## NF1, Neurofibromin 1 in Chlorocebus sabaeus

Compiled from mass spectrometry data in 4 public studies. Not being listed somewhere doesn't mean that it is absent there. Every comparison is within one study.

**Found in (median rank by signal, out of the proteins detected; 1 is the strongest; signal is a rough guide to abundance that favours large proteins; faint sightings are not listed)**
• Vero E6 cells [no. 2000 of 5100 (2 studies, 1500 to 2500)]
• Vero E6 cells (Chlorocebus sabaeus with Severe acute respiratory syndrome coronavirus 2) [no. 2500 of 4400 (3 studies, 1300 to 2600)]
• COS-7 cells [no. 3400 of 7900 (1 study)]